Title: Glycine max RRM domain-containing protein (LOC100797009)

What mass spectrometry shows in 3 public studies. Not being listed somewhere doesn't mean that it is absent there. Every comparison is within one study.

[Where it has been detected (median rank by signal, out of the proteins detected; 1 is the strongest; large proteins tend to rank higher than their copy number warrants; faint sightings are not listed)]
- alternative protein food; no. 620 of 4300 (1 study)
- tempeh (microbial community with Glycine max); no. 510 of 1100 (1 study)
- tofu; no. 800 of 1300 (1 study)
- leaf; no. 2000 of 7200 (1 study)